Schizosaccharomyces pombe dga1 Diacylglycerol O-acyltransferase 1

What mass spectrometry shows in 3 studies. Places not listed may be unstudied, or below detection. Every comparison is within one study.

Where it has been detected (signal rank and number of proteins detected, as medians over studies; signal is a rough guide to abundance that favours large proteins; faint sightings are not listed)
* cultured cells | rank 1700 of 3000 (2 studies, 1300 to 2100)

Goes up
* thiamine (5 h, slp1 repression) vs 0 h, in fission yeast p41-nmt1:slp1 cells grown in EMM: 1.5× (n=4)
* phosphate-free medium for 8 h vs before starvation, in Schizosaccharomyces pombe whole-cell lysates: 1.5×
* phosphate-free medium for 12 h vs before starvation, in Schizosaccharomyces pombe whole-cell lysates: 1.7×
* phosphate-free medium for 24 h vs before starvation, in Schizosaccharomyces pombe whole-cell lysates: 2.1×